# At1g22060, Sporulation-specific protein in Arabidopsis thaliana

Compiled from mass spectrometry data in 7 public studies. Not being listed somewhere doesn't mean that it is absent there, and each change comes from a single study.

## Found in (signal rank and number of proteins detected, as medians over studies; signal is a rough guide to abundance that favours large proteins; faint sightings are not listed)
- seedling — #2300 of 6100 (3 studies, 950 to 3900)
- leaf — #2200 of 4300 (1 study)
- whole plant — #5300 of 10000 (1 study)

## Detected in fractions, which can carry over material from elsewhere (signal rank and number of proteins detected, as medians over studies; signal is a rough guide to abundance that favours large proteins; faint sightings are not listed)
- root, plasma membrane — #1300 of 4800 (1 study)

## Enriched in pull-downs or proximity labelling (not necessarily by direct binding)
- streptavidin pull-downs from biotin-treated rhm1-1 mutant seedlings expressing TurboID-YFP-LTI6b vs streptavidin pull-downs from biotin-treated rhm1-1 mutant seedlings without TurboID construct; TurboID-YFP-LTI6b pull-down vs untagged rhm1-1 background: quantified only in LTI6b in rhm1-1 (n=3)